# Homo sapiens Platelet glycoprotein V (GP5)

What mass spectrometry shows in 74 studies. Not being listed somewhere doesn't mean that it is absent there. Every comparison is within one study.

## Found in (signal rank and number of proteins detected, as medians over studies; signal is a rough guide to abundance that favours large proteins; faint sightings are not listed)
- platelets [#96 of 3100 (7 studies, 58 to 220)]
- blood platelets [#110 of 2600 (4 studies, 83 to 210)]
- white blood cells [#260 of 2100 (2 studies, 230 to 290)]
- leukocytes [#270 of 880 (1 study)]
- peripheral blood mononuclear cells [#780 of 6300 (3 studies, 240 to 1500)]
- blood serum [#250 of 450 (6 studies, 150 to 310)]
- blood plasma [#310 of 650 (10 studies, middle half 260 to 420)]
- blood [#740 of 3400 (1 study)]
- intervertebral disc [#600 of 1400 (1 study)]
- mural thrombus [#780 of 1700 (1 study)]
- occipital artery [#1400 of 4200 (1 study)]
- thrombus [#940 of 1800 (2 studies, 370 to 1500)]
- vertebra bone marrow [#1700 of 5400 (1 study)]
- pelvis bone marrow [#1700 of 5500 (1 study)]
- pelvis [#2200 of 5400 (1 study)]
- peripheral blood leukemia cells [#2300 of 5800 (1 study)]
- vertebra [#2300 of 5700 (1 study)]
- urine [#1500 of 2300 (3 studies, 1200 to 1600)]
- spleen [#1700 of 3200 (1 study)]
- infrarenal aorta [#1600 of 2300 (1 study)]
- CD34+ bone marrow cells [#2100 of 4100 (1 study)]
- bone marrow plasma cells [#2600 of 4400 (2 studies, 2000 to 3200)]
- skull [#3000 of 5100 (1 study)]
- HEL cells [#3600 of 5500 (1 study)]

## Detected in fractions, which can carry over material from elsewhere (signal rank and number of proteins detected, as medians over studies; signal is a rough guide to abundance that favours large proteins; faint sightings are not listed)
- platelet releasate, secreted proteins [#14 of 170 (1 study)]
- platelets, secretome [#47 of 1900 (1 study)]
- leukocyte- and platelet-rich fibrin, culture medium [#130 of 900 (1 study)]
- blood plasma, extracellular vesicles [#210 of 2000 (4 studies, 160 to 250)]
- platelets, extracellular vesicles [#140 of 810 (1 study)]
- blood serum, depleted of abundant proteins [#170 of 960 (4 studies, 120 to 250)]
- blood plasma, depleted of abundant proteins [#310 of 2600 (4 studies, 170 to 570)]
- monocytes, cell surface [#140 of 500 (1 study)]
- urine, extracellular vesicles [#610 of 2200 (2 studies, 410 to 810)]
- plasma cells, cell surface [#790 of 3500 (1 study)]

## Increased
- activated platelet-rich plasma vs platelet-poor plasma [blood plasma fractions of elderly patients after depletion of abundant proteins]: 150x (n=32)
- subarachnoid hemorrhage vs control [cerebrospinal fluid from human patients]: 3.3x (n=4)
- reconditioning with whole blood vs decellularized [tissue-engineered human veins]: 2.4x (n=15)

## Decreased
- adrenocortical tumour vs normal adrenal tissue [adrenal gland tissue from children]: 2.3x (n=32)
- 7 days storage vs immediate processing, citrate tube [large extracellular vesicles isolated from blood plasma of healthy adults]: 2.7x (n=3)
- ARDS vs healthy controls [serum from human adults]: 2.8x (n=5)
- ventilator-associated pneumonia vs healthy controls [serum from human adults]: 4.3x (n=4)

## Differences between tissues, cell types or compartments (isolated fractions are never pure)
- extracellular vesicles vs neat plasma [Homo sapiens blood plasma]: 3.9x lower (n=2, technical repeats)